## ISLR – Immunoglobulin superfamily containing leucine rich repeat in Sus scrofa

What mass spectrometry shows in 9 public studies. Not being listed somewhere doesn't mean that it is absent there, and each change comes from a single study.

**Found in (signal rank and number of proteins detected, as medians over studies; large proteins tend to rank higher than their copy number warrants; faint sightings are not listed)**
• cerebrospinal fluid	#260 of 740 (1 study)
• blood plasma	#430 of 1000 (1 study)
• breast	#960 of 2200 (1 study)
• lung	#1700 of 4600 (1 study)
• lung	#2700 of 6100 (1 study)
• endometrium	#2700 of 5100 (1 study)
• longissimus dorsi muscle	#3300 of 5100 (1 study)
• right atrium	#3500 of 5200 (1 study)
• left atrium	#3700 of 5200 (1 study)

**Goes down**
• backfat of Ningxiang barrow pigs | 360 days vs 60 days of age | 1.4-fold (n=3)
• longissimus dorsi muscle of small-body Lijiang pigs | 6 months vs 0 months old, small-body Lijiang pigs | 1.8-fold (n=3)